Uncharacterized protein (CD630_36560), Clostridioides difficile

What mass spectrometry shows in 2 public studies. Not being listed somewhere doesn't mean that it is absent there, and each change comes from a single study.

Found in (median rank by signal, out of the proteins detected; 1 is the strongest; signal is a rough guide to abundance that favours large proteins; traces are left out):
* cultured cells	no. 450 of 1700 (2 studies, 450 to 460)
* cultured cells (Clostridioides difficile with Agathobacter rectalis)	no. 750 of 1700 (1 study)

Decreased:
* co-culture with Agathobacter rectalis vs mono-culture — Clostridioides difficile 630 grown anaerobically in mGAM medium — 2.1x (n=4)